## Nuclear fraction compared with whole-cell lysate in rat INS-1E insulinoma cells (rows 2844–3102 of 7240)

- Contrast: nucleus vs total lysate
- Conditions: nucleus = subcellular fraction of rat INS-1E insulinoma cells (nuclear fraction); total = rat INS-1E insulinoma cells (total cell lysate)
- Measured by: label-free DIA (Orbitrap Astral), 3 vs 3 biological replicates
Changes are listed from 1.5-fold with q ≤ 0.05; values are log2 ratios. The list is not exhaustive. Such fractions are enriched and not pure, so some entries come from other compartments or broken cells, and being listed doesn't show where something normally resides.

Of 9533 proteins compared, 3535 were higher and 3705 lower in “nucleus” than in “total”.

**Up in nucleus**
Kidins220 (Kinase D-interacting substrate of 220 kDa) [Q9EQG6]: +2.3, q=4e-07; Cdh1 (Cadherin-1) [Q9R0T4]: +2.3, q=4e-07; Ccdc50 (Coiled-coil domain containing 50) [A0A8I6GF21]: +2.3, q=1e-05; Ppfia2 (PTPRF interacting protein alpha 2) [A0A8I6AM56]: +2.3, q=5e-07; Cit (Citron rho-interacting kinase) [E9PSL7]: +2.3, q=3e-06; Nop14 (NOP14 nucleolar protein) [A0A0G2K0Z9]: +2.3, q=7e-07; Myt1 (Myelin transcription factor 1) [A0A8I6GF57]: +2.3, q=3e-07; 4933427D14Rikl (RIKEN cDNA 4933427D14 gene like) [A0ABK0M017]: +2.3, q=2e-06; Pdcd11 (Protein RRP5 homolog) [D3ZNI3]: +2.3, q=2e-07; Cd2bp2 (CD2 antigen cytoplasmic tail-binding protein 2) [B4F786]: +2.3, q=9e-05.
Exosc5 (Exosome complex component RRP46) [A0A8I6GL66]: +2.3, q=6e-07; Misp3 (MISP family member 3) [A0ABK0L4X9]: +2.3, q=0.0004; Cspp1 (Centrosome and spindle pole associated protein 1) [F1LPI1]: +2.3, q=8e-05; Rpp25l (Ribonuclease P protein subunit p25-like protein) [A6IIW5]: +2.3, q=3e-07; Fus (Fus RNA binding protein) [A0ABK0M6U9]: +2.3, q=3e-07; Ndufv3 (NADH:ubiquinone oxidoreductase subunit V3) [A0A8I6AEG4]: +2.3, q=5e-06; Cep170 (Centrosomal protein 170) [A0A0G2K315]: +2.3, q=9e-06; Rlim (RING-type E3 ubiquitin transferase) [Q4V889]: +2.3, q=3e-06; Rab11fip2 (Rab11 family-interacting protein 2) [A0A8I6A8W0]: +2.3, q=5e-07; Hoxc9 (Homeobox protein) [D4A0V9]: +2.3, q=5e-06.
Nphp4 (Nephrocystin 4) [G3V9Y6]: +2.3, q=6e-06; Kri1 (Protein KRI1 homolog) [A0A0G2JXS2]: +2.3, q=4e-07; Coro1b (Coronin) [A0A8I5ZSU6]: +2.3, q=3e-06; Cnnm4 (Metal transporter CNNM4) [P0C588]: +2.3, q=3e-07; Nin (Ninein) [A0A8I6A7B7]: +2.3, q=2e-05; Ppp1r12a (Protein phosphatase 1 regulatory subunit 12A) [Q10728]: +2.3, q=6e-07; Nek2 (Serine/threonine-protein kinase Nek2) [A0ABK0LM32]: +2.3, q=3e-05; Serinc2 (Serine incorporator 2) [Q4FZV1]: +2.3, q=3e-06; Llph (Protein LLP homolog) [B0BN98]: +2.3, q=1e-06; Gatad2a (GATA zinc finger domain containing 2A) [A0ABK0LDI1]: +2.3, q=1e-06.
Igsf9b (Protein turtle homolog B) [D3ZB51]: +2.3, q=4e-07; Bmp1 (Metalloendopeptidase) [F1M798]: +2.3, q=3e-07; A0ABK0L4T4 (RRM domain-containing protein): +2.3, q=3e-07; Ndufa3 (NADH dehydrogenase [ubiquinone] 1 alpha subcomplex subunit 3) [A0A0G2KAA3]: +2.3, q=3e-06; Pdcd7 (Programmed cell death 7) [D4ACM6]: +2.3, q=1e-05; Kiaa1328 (KIAA1328 homolog) [A0A8I6G470]: +2.3, q=5e-05; Snrpe (Small nuclear ribonucleoprotein E) [A0A8I6G8H1]: +2.3, q=2e-05; Rfx6 (DNA-binding protein RFX6) [A0A8I6AS29]: +2.3, q=1e-06; Zfp329 (Zinc finger protein 329) [A0ABK0M401]: +2.3, q=1e-05; Cirbp (Cold-inducible RNA-binding protein) [P60825]: +2.3, q=8e-06.
Faxc (Failed axon connections homolog) [D3ZAT9]: +2.3, q=2e-06; Dst (Dystonin) [A0ABK0LDQ5]: +2.2, q=5e-07; Ndufa12 (NADH dehydrogenase [ubiquinone] 1 alpha subcomplex subunit 12) [F1LXA0]: +2.2, q=4e-07; Prickle2 (Prickle-like protein 2) [A6IBC5]: +2.2, q=3e-06; Rbm42 (RNA-binding protein 42) [Q6AXT7]: +2.2, q=7e-07; Hspg2 (Basement membrane-specific heparan sulfate proteoglycan core protein) [A0A8I6A2S5]: +2.2, q=9e-06; Zfp521 (Zinc finger protein 521) [D3ZQM2]: +2.2, q=4e-05; Zfp317 (Zinc finger protein 317) [D4A171]: +2.2, q=0.0001; Zbtb21 (Zinc finger and BTB domain containing 21) [A0A8I5ZPL5]: +2.2, q=6e-07; Cdk5rap2 (CDK5 regulatory subunit-associated protein 2) [Q9JLH5]: +2.2, q=7e-07.
ENSRNOG00000063333 (Small nuclear ribonucleoprotein G) [B5DEP7]: +2.2, q=6e-06; Cacna1a (Voltage-dependent P/Q-type calcium channel subunit alpha) [A0A8I5ZPG4]: +2.2, q=1e-05; Eps15 (Epidermal growth factor receptor pathway substrate 15) [A0A8I5YC99]: +2.2, q=8e-07; Lhx2 (LIM homeobox 2) [D4A380]: +2.2, q=0.0003; Pbrm1 (Polybromo 1) [A0A8I5ZMW9]: +2.2, q=9e-07; Nemp2 (Nuclear envelope integral membrane protein 2) [P0C8N6]: +2.2, q=0.001; Gpc6 (Glypican 6) [A0ABK0M181]: +2.2, q=3e-06; Ints7 (Integrator complex subunit 7) [A0ABK0LTG8]: +2.2, q=9e-07; Tchp (Trichoplein keratin filament-binding protein) [D3ZY42]: +2.2, q=7e-07; Rad21 (RAD21 cohesin complex component) [F7EK71]: +2.2, q=2e-06.
Zfp764 (Zinc finger protein 764) [D3ZM47]: +2.2, q=6e-05; Zfp524 (Zinc finger protein 524) [A0A0G2JUJ1]: +2.2, q=8e-07; Incenp (Inner centromere protein) [A0A8I5ZP23]: +2.2, q=8e-07; Znf467 (Zinc finger protein 467) [Q5RJR4]: +2.2, q=6e-06; Gtpbp4 (Nucleolar GTP-binding protein 1) [M0R623]: +2.2, q=3e-06; Nsl1 (NSL1 component of MIS12 kinetochore complex) [A0A8I5ZLI9]: +2.2, q=5e-06; Lmln (Leishmanolysin-like peptidase) [A0ABK0L177]: +2.2, q=1e-05; Rsl24d1 (Probable ribosome biogenesis protein RLP24) [Q6P6G7]: +2.2, q=1e-05; Ing1 (Inhibitor of growth protein) [A0ABK0LZG1]: +2.2, q=8e-06; Utp18 (U3 small nucleolar RNA-associated protein 18 homolog) [A0A8I5ZPJ9]: +2.2, q=1e-06.
Zswim1 (Zinc finger, SWIM-type containing 1) [D4ABM7]: +2.2, q=9e-07; Slx4ip (SLX4 interacting protein) [M0R893]: +2.2, q=1e-05; Thrb (Thyroid hormone receptor beta) [A0A8J8YM55]: +2.2, q=2e-05; Exosc2 (Exosome complex component RRP4) [D3ZBP3]: +2.2, q=7e-07; Bhlha15 (Class A basic helix-loop-helix protein 15) [A0A8L2QJ40]: +2.2, q=1e-06; Pgam5 (Serine/threonine-protein phosphatase PGAM5, mitochondrial) [G3V9N1]: +2.2, q=4e-07; Cdk11b (Cyclin-dependent kinase 11B) [D4A3G2]: +2.2, q=6e-07; Hapln3 (Hyaluronan and proteoglycan link protein 3) [A0A8L2QCT7]: +2.2, q=5e-05; Ing4 (Inhibitor of growth protein) [A0A8J8YN55]: +2.2, q=9e-07; Ank2 (Ankyrin 2) [A0A0G2KAS9]: +2.2, q=3e-07.
Ints12 (Integrator complex subunit 12) [Q68FR3]: +2.2, q=6e-07; Rplp2 (Large ribosomal subunit protein P2) [P02401]: +2.2, q=4e-06; Znf57l (LOC100125368 protein) [A1A5R0]: +2.2, q=0.0002; Hdgfl2 (Hepatoma-derived growth factor-related protein 2) [Q925G1]: +2.2, q=5e-06; Coro1a (Coronin-1A) [Q91ZN1]: +2.2, q=6e-07; Specc1 (Sperm antigen with calponin homology and coiled-coil domains 1) [A0A0G2K5D7]: +2.2, q=8e-07; Cwc15 (Spliceosome-associated protein CWC15 homolog) [Q5BJP2]: +2.2, q=3e-06; Xpr1 (Solute carrier family 53 member 1) [G3V602]: +2.2, q=2e-06; Entr1 (Endosome-associated-trafficking regulator 1) [A0A8I6AUN1]: +2.2, q=2e-05; Trim28 (Transcription intermediary factor 1-beta) [O08629]: +2.2, q=5e-06.
Dhx38 (RNA helicase) [D4A321]: +2.2, q=9e-07; Slc25a4 (ADP/ATP translocase) [Q6P9Y4]: +2.2, q=2e-06; Nsd1 (Histone-lysine N-methyltransferase, H3 lysine-36 specific) [A0A8I6AMN8]: +2.2, q=7e-07; Capn5 (Calpain-5) [A0A0G2JYD8]: +2.2, q=4e-07; Actbl2 (Actin, beta-like 2) [D3ZRN3]: +2.2, q=1e-05; Srfbp1 (Serum response factor-binding protein 1) [Q66H19]: +2.2, q=3e-07; Ndufs5 (NADH dehydrogenase [ubiquinone] iron-sulfur protein 5) [B5DEL8]: +2.2, q=2e-07; Zfp867 (Zinc finger protein 791) [F1LSH5]: +2.2, q=3e-05; Peak1 (Inactive tyrosine-protein kinase PEAK1) [D4A563]: +2.2, q=1e-05; Nudt21 (Cleavage and polyadenylation specificity factor subunit 5) [Q4KM65]: +2.2, q=5e-07.
Map3k9 (Mitogen-activated protein kinase kinase kinase) [F1LRA7]: +2.2, q=0.0001; Rab11fip4 (Rab11 family-interacting protein 4) [D3ZHE5]: +2.2, q=7e-06; Mtus1 (Growth factor inhibitor) [B1A2U8]: +2.2, q=4e-06; L3mbtl2 (Lethal(3)malignant brain tumor-like protein 2) [Q3MIF2]: +2.2, q=6e-07; Exosc8 (Ribosomal RNA-processing protein 43) [A0A8I6AXF8]: +2.2, q=9e-07; Flna (Filamin A) [A0A8I5ZV49]: +2.2, q=4e-07; Zbtb6 (Zinc finger and BTB domain containing 6) [D3ZBL2]: +2.2, q=0.0004; Rbm15 (RNA binding motif protein 15) [A0ABK0LMP2]: +2.2, q=4e-07; LOC120095536 (Protein FAM246A-like) [A0A8I6AW96]: +2.2, q=8e-07; Zfp51l1 (Zinc finger protein 51 like 1) [A0A8I6AEL4]: +2.2, q=0.0001.
Fancl (FA complementation group L) [A0A8I5ZUP0]: +2.2, q=8e-06; Adamts3 (ADAM metallopeptidase with thrombospondin type 1, motif 3) [D4AD55]: +2.2, q=1e-05; Cep89 (Centrosomal protein 89) [A0A0G2JZG8]: +2.2, q=9e-06; Osbpl5 (Oxysterol-binding protein) [A0A8I5ZYG1]: +2.2, q=1e-06; Golga7b (Golgin A7 family, member B) [A0ABK0LAJ0]: +2.2, q=5e-06; Kpna2 (Importin subunit alpha) [A0A8I5Y0C8]: +2.2, q=3e-07; Erbin (Erbin) [A0A8I6AE43]: +2.2, q=1e-06; Men1 (Menin) [A0A8L2QI00]: +2.2, q=7e-07; Enox1 (Ecto-NOX disulfide-thiol exchanger 1) [A0A8I6G7S4]: +2.2, q=0.001; Zfp878 (Zinc finger protein 878) [A0A0G2KB80]: +2.2, q=4e-05.
Kcnb1 (Potassium voltage-gated channel subfamily B member 1) [P15387]: +2.2, q=1e-06; Dhx35 (Probable ATP-dependent RNA helicase DHX35) [A0A0G2JTM6]: +2.2, q=4e-07; Zbed6 (Zinc finger, BED-type containing 6) [A0A8I6ACD0]: +2.2, q=4e-07; Mterf1 (Transcription termination factor 1, mitochondrial) [Q9EPI8]: +2.2, q=2e-06; Kifc3 (Kinesin-like protein) [A0A8I5ZSI9]: +2.2, q=3e-06; Phf21a (PHD finger protein 21A) [A0A8I5ZL73]: +2.2, q=2e-07; Zfp763 (Zinc finger protein 763) [F1LUK0]: +2.2, q=0.01; Gcg (Glucagon) [G3V6P5]: +2.2, q=1e-06; H1f2 (H1.2 linker histone, cluster member) [A0A0G2K654]: +2.2, q=2e-06.

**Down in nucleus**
Spast (Spastin) [A0A0G2K590]: -2.2, q=3e-06; Naxe (NAD(P)H-hydrate epimerase) [B0BNM1]: -2.2, q=6e-05; Stambp (STAM-binding protein) [Q8R424]: -2.2, q=2e-06; Maged2 (Melanoma-associated antigen D1) [Q3B7U1]: -2.2, q=6e-07; Cct7 (T-complex protein 1 subunit eta) [A0A8I6AR12]: -2.2, q=1e-06; Taok3 (Serine/threonine-protein kinase TAO3) [A0ABK0LXC7]: -2.2, q=5e-06; Myo16 (Unconventional myosin-XVI) [Q9ERC1]: -2.2, q=0.02; Parva (Alpha-parvin) [Q9HB97]: -2.2, q=3e-05; Exoc7 (Exocyst complex component 7) [O54922]: -2.2, q=1e-06; Atg5 (Autophagy protein 5) [Q3MQ06]: -2.2, q=1e-05; Prps1 (Ribose-phosphate pyrophosphokinase 1) [P60892]: -2.2, q=0.0001; Abhd5 (1-acylglycerol-3-phosphate O-acyltransferase ABHD5) [Q6QA69]: -2.1, q=7e-05; Pde4d (3',5'-cyclic-AMP phosphodiesterase 4D) [P14270]: -2.1, q=4e-07; Gga3 (ADP-ribosylation factor-binding protein GGA3) [A0A0G2JV04]: -2.1, q=7e-07; Clpp (ATP-dependent Clp protease proteolytic subunit) [M0RAD5]: -2.1, q=3e-07; Spart (Spartin) [E9PT90]: -2.1, q=2e-05.
Tspan7 (Tetraspanin) [B0BNE7]: -2.1, q=0.0001; Fez2 (Fasciculation and elongation protein zeta 2) [F7EYQ2]: -2.1, q=0.0002; Exoc5 (Exocyst complex component 5) [P97878]: -2.1, q=6e-06; Pik3r2 (Phosphatidylinositol 3-kinase regulatory subunit beta) [A6KA00]: -2.1, q=0.0001; Lpp (Lipoma-preferred partner homolog) [Q5XI07]: -2.1, q=4e-06; Sdsl (Serine dehydratase-like) [A0A6N3IN21]: -2.1, q=0.0004; Exoc6 (Exocyst complex component) [A0A8I6ADF6]: -2.1, q=0.0001; Asap1 (ArfGAP with SH3 domain, ankyrin repeat and PH domain 1) [A0A0G2K451]: -2.1, q=8e-07; Etfb (Electron transfer flavoprotein subunit beta) [Q68FU3]: -2.1, q=1e-06; Pitpnm1 (Membrane-associated phosphatidylinositol transfer protein 1) [Q5U2N3]: -2.1, q=4e-06; Cog7 (Conserved oligomeric Golgi complex subunit 7) [Q3T1G7]: -2.1, q=2e-06; Flad1 (Bifunctional FAD diphosphatase/FAD synthase) [D4A4P4]: -2.1, q=8e-06; Naa30 (N-alpha-acetyltransferase 30) [D3ZWS6]: -2.1, q=6e-06; Trmt61a (tRNA (adenine(58)-N(1))-methyltransferase catalytic subunit TRMT61A) [Q6AY46]: -2.1, q=3e-06; Chmp2a (Charged multivesicular body protein 2A) [A0A8I5ZY10]: -2.1, q=0.0005; Mthfd2 (methenyltetrahydrofolate cyclohydrolase) [A0A8I6GID3]: -2.1, q=6e-06.
Ercc6l (DNA excision repair protein ERCC-6-like) [D4A0G9]: -2.1, q=3e-06; Fbxl18 (F-box and leucine-rich repeat protein 18) [D3ZU50]: -2.1, q=4e-05; Rab3gap1 (Rab3 GTPase-activating protein catalytic subunit) [A0A8I6A7Y5]: -2.1, q=6e-07; Xpa (XPA, DNA damage recognition and repair factor) [A0A8I6G6T5]: -2.1, q=0.0002; Kntc1 (Kinetochore associated 1) [A0A8I6G9X6]: -2.1, q=6e-07; Stk10 (non-specific serine/threonine protein kinase) [A0A0G2K7Z9]: -2.1, q=7e-05; Gns (N-acetylglucosamine-6-sulfatase) [Q32KJ5]: -2.1, q=1e-06; Cggbp1 (CGG triplet repeat binding protein 1) [D4ADB4]: -2.1, q=5e-06; Nap1l1 (Nucleosome assembly protein 1-like 1) [A0A8I6A6I2]: -2.1, q=6e-06; Limk1 (LIM domain kinase 1) [A0A8I6GL45]: -2.1, q=0.0001; Mesd (LRP chaperone MESD) [Q5U2R7]: -2.1, q=2e-06; Osbpl1a (Oxysterol-binding protein-related protein 1) [Q8K4M9]: -2.1, q=1e-06; Mastl (Serine/threonine-protein kinase greatwall) [D4A355]: -2.1, q=0.002; Alkbh3 (Alpha-ketoglutarate-dependent dioxygenase alkB homolog 3) [Q5XIC8]: -2.1, q=3e-05; Sod2 (Superoxide dismutase [Mn], mitochondrial) [P07895]: -2.1, q=9e-06; Pmm1 (Phosphomannomutase) [A6HT35]: -2.1, q=3e-06.
Acaa1a (3-ketoacyl-CoA thiolase A, peroxisomal) [P21775]: -2.1, q=4e-06; Stk3 (non-specific serine/threonine protein kinase) [A0ABK0LU43]: -2.1, q=7e-07; Snx4 (Sorting nexin 4) [E9PU13]: -2.1, q=3e-07; Ppp6r2 (Protein phosphatase 6, regulatory subunit 2) [A0A0G2JV49]: -2.1, q=8e-07; Zbed5 (Zinc finger BED-type containing 5) [D3ZTR5]: -2.1, q=2e-05; Nkiras2 (NF-kappa-B inhibitor-interacting Ras-like protein 2) [D3ZCK2]: -2.1, q=3e-05; Cks1b (Cyclin-dependent kinases regulatory subunit) [B2RZ99]: -2.1, q=0.0007; Fam174b (Family with sequence similarity 174, member B) [A0ABK0LPV2]: -2.1, q=1e-06; Golga1 (Golgin subfamily A member 1) [D4A6K4]: -2.1, q=3e-06; Rps6ka1 (Ribosomal protein S6 kinase) [A0A0G2JZ20]: -2.1, q=5e-07; Usp15 (Ubiquitin carboxyl-terminal hydrolase) [A0A0A0MY07]: -2.1, q=5e-07; Sncb (Beta-synuclein) [Q63754]: -2.1, q=0.04; Eif5 (Eukaryotic translation initiation factor 5) [Q07205]: -2.1, q=2e-05; Akap10 (A-kinase anchoring protein 10) [A0A8I5ZY40]: -2.1, q=8e-07; Pkn1 (Serine/threonine-protein kinase N1) [Q63433]: -2.1, q=2e-06; Lcp1 (Lymphocyte cytosolic protein 1) [A0A8I6G984]: -2.1, q=4e-07.
Armc9 (LisH domain-containing protein ARMC9) [A0A0G2K9J8]: -2.1, q=8e-06; C1h19orf12 (Similar to human chromosome 19 open reading frame 12) [D3ZWS2]: -2.1, q=3e-05; Tsc1 (Hamartin) [Q9Z136]: -2.1, q=8e-05; Usp28 (Ubiquitin carboxyl-terminal hydrolase 28) [D3ZJ96]: -2.1, q=0.0001; Ykt6 (Synaptobrevin homolog YKT6) [Q5EGY4]: -2.1, q=1e-05; Wipi2 (WD repeat domain phosphoinositide-interacting protein 2) [Q6AY57]: -2.1, q=0.0002; Trappc8 (Trafficking protein particle complex subunit 8) [A0A8I6G9Y3]: -2.1, q=7e-07; Ralgapb (Ral GTPase activating protein non-catalytic subunit beta) [A0A0G2K0K8]: -2.1, q=2e-06; Ywhaz (14-3-3 protein zeta/delta) [P63102]: -2.1, q=9e-07; Prpsap2 (Phosphoribosyl pyrophosphate synthase-associated protein 2) [O08618]: -2.1, q=1e-06; Cks2 (Cyclin-dependent kinases regulatory subunit) [A0ABK0LQH7]: -2.1, q=1e-05; C5h1orf122 (Similar to human chromosome 1 open reading frame 122) [A0ABK0LUK5]: -2.1, q=3e-05; Evi5l (Ecotropic viral integration site 5-like) [A0A0G2K1A4]: -2.1, q=0.004; Madd (MAP kinase-activating death domain protein) [A0A8L2Q8M9]: -2.1, q=5e-06; Kif13b (Kinesin family member 13B) [A0ABK0LK29]: -2.1, q=5e-07; Mapre1 (Microtubule-associated protein RP/EB family member 1) [Q66HR2]: -2.1, q=3e-06.
Mmab (Corrinoid adenosyltransferase MMAB) [A0A8I5ZM23]: -2.1, q=0.0002; Myo9b (Myosin IXb) [A0ABK0LIG1]: -2.1, q=8e-07; Cct3 (T-complex protein 1 subunit gamma) [Q6P502]: -2.1, q=3e-06; Mtmr2 (Phosphatidylinositol-3,5-bisphosphate 3-phosphatase MTMR2) [D3ZA31]: -2.1, q=6e-07; Kifbp (KIF-binding protein) [Q4G074]: -2.1, q=2e-06; Pdcd6 (Programmed cell death protein 6) [G3V7W1]: -2.1, q=0.0003; Tom1l1 (TOM1-like protein 1) [F1LM81]: -2.1, q=0.0001; Agtpbp1 (Cytosolic carboxypeptidase 1) [A0A0G2JZV3]: -2.1, q=1e-06; Rabif (Guanine nucleotide exchange factor MSS4) [Q08326]: -2.1, q=0.0003; Arhgef1 (Rho guanine nucleotide exchange factor 1) [A0A0G2JU01]: -2.1, q=2e-05; Atp5f1e (ATP synthase F(1) complex subunit epsilon, mitochondrial) [P29418]: -2.1, q=2e-06; Tsc2 (TSC complex subunit 2) [A0A0G2JSL4]: -2.1, q=1e-06; Cog5 (Conserved oligomeric Golgi complex subunit 5) [A0ABK0L5P4]: -2.1, q=9e-06; Trmt6 (tRNA (adenine(58)-N(1))-methyltransferase non-catalytic subunit TRM6) [D3ZVK3]: -2.1, q=2e-05; Sirt2 (NAD-dependent protein deacetylase) [A0A8I5ZQA3]: -2.1, q=0.0001; Lrrc57 (Leucine-rich repeat-containing protein 57) [Q5FVI3]: -2.1, q=5e-07.
Tmed8 (GOLD domain-containing protein) [A0ABK0M1P8]: -2.1, q=3e-05; Etf1 (Eukaryotic peptide chain release factor subunit 1) [Q5U2Q7]: -2.1, q=4e-07; Foxj2 (Forkhead box J2) [A0A0G2JW18]: -2.1, q=0.0001; Exoc8 (Exocyst complex component 8) [O54924]: -2.1, q=2e-06; Cdk1 (Cyclin-dependent kinase 1) [P39951]: -2.1, q=6e-07; Coq7 (NADPH-dependent 3-demethoxyubiquinone 3-hydroxylase, mitochondrial) [Q63619]: -2.0, q=0.0003; Lyrm9 (LYR motif-containing protein 9) [B2RZD7]: -2.0, q=0.0004; Plekha2 (Pleckstrin homology domain containing A2) [A0A8I6GBR3]: -2.0, q=0.0001; Lyrm4 (LYR motif containing 4) [D3ZYM7]: -2.0, q=2e-05; Pla2g15 (Lysosomal phospholipase A and acyltransferase) [Q675A5]: -2.0, q=0.0002; Map3k20 (Mitogen-activated protein kinase kinase kinase 20) [D4AE17]: -2.0, q=6e-06; Rps6kb2 (non-specific serine/threonine protein kinase) [D4AE24]: -2.0, q=0.002; Trip11 (Thyroid hormone receptor interactor 11) [D4ABD7]: -2.0, q=2e-06; Wasf2 (Wiskott-Aldrich syndrome protein family member) [Q5FWU0]: -2.0, q=3e-06; Igfbp3 (Insulin-like growth factor-binding protein 3) [P15473]: -2.0, q=3e-06; Desi1 (Desumoylating isopeptidase 1) [Q4KM30]: -2.0, q=2e-05.
Ipo4 (Importin 4) [D4A2D7]: -2.0, q=2e-06; Scp2 (Sterol carrier protein 2) [A0A0G2KAC1]: -2.0, q=2e-06; Cct6a (Chaperonin containing TCP1 subunit 6A) [F7ELS2]: -2.0, q=1e-06; Wdfy3 (WD repeat and FYVE domain-containing protein 3) [A0A0G2K9M4]: -2.0, q=2e-06; Ldah (Lipid droplet-associated hydrolase) [Q5HZX7]: -2.0, q=1e-06; Tcf19 (Transcription factor 19) [Q566R6]: -2.0, q=0.01; Amer2 (APC membrane recruitment protein 2) [A0A0G2JWK6]: -2.0, q=3e-06; Suclg1 (Succinate--CoA ligase [ADP/GDP-forming] subunit alpha, mitochondrial) [P13086]: -2.0, q=3e-06; Katna1 (Katanin p60 ATPase-containing subunit A1) [Q6E0V2]: -2.0, q=0.0001; Mrtfb (Myocardin related transcription factor B) [A0A8I6GJE3]: -2.0, q=0.003; Ech1 (Delta(3,5)-Delta(2,4)-dienoyl-CoA isomerase, mitochondrial) [Q62651]: -2.0, q=4e-06; Vps52 (Vacuolar protein sorting-associated protein 52 homolog) [O55166]: -2.0, q=1e-06; Got2 (Aspartate aminotransferase, mitochondrial) [P00507]: -2.0, q=3e-07; Prps1l1 (ribose-phosphate diphosphokinase) [M0RBK1]: -2.0, q=2e-05; Mmgt1 (ER membrane protein complex subunit 5) [B5DF51]: -2.0, q=5e-07; Rap1gap (Rap1 GTPase-activating protein) [A0A8I5ZN32]: -2.0, q=4e-07.
Rtl8a (Retrotransposon Gag like 8A) [A0ABK0LBU3]: -2.0, q=8e-07; Hibch (3-hydroxyisobutyryl-CoA hydrolase) [A0A8I6A0J8]: -2.0, q=3e-06.